**WDR91 WD repeat-containing protein 91 in Gallus gallus**

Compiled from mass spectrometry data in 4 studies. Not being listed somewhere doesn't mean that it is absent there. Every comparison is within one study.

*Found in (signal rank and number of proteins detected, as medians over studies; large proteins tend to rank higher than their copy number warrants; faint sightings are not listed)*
- DT40 cells  rank 2100 of 6100 (1 study)
- chondrogenic micromass culture  rank 2300 of 5900 (1 study)
- bursa of Fabricius (Gallus gallus with Reticuloendotheliosis virus)  rank 2600 of 5600 (1 study)
- brain  rank 3600 of 6300 (1 study)